## Rattus norvegicus Upb1 Beta-ureidopropionase [Q03248]

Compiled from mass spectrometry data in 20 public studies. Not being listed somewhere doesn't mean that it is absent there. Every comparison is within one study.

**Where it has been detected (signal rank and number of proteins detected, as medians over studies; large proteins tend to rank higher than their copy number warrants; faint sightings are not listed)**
• liver; no. 220 of 3000 (14 studies, middle half 190 to 280)
• primary hepatocytes; no. 220 of 2200 (1 study)
• kidney tubules; no. 820 of 5900 (1 study)
• kidney; no. 690 of 4000 (6 studies, 400 to 1300)
• urine; no. 850 of 1900 (1 study)
• glomerulus; no. 3600 of 6200 (1 study)

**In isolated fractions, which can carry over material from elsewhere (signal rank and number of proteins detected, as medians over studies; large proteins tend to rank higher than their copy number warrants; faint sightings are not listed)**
• juxtamedullary renal cortex, depleted of abundant proteins; no. 170 of 1500 (1 study)
• primary hepatocytes, culture medium; no. 130 of 720 (1 study)
• outer renal cortex, depleted of abundant proteins; no. 190 of 1500 (1 study)
• liver, microsomes; no. 370 of 5400 (1 study)

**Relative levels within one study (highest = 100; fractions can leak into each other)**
• liver 100, kidney 22
• kidney 100

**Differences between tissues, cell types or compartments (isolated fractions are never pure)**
• Rattus norvegicus | brain vs liver | quantified only in liver (n=3)
• Rattus norvegicus | kidney vs liver | 3.8-fold lower (n=3)
• Rattus norvegicus | tubules vs glomeruli, after ex vivo perifusion | 16-fold higher (n=3)
• Rattus norvegicus | lung vs kidney | quantified only in kidney (n=4)
• Rattus norvegicus | testis vs liver, both fresh frozen | quantified only in liver frozen (n=4)
• Rattus norvegicus | testis vs kidney | quantified only in kidney (n=4)
• Rattus norvegicus | testis vs liver | quantified only in liver (n=3)